PF3D7_0318100, Stomatin-like protein, putative, Plasmodium falciparum

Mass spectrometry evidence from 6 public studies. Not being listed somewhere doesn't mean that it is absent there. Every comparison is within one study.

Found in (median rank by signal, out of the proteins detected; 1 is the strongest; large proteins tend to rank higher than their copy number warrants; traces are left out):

  gametocytes	rank 430 of 4300 (1 study)
  asexual blood stage (Plasmodium falciparum with Homo sapiens)	rank 960 of 5900 (1 study)
  cultured cells	rank 810 of 3800 (2 studies, 580 to 1000)
  stage V gametocytes	rank 920 of 2300 (1 study)
  cultured cells (Plasmodium falciparum with Homo sapiens)	rank 1200 of 2500 (1 study)

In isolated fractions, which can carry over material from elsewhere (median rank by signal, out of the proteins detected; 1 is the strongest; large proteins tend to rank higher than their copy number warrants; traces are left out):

  gametocytes, 35-45% sucrose fraction	rank 370 of 1700 (1 study)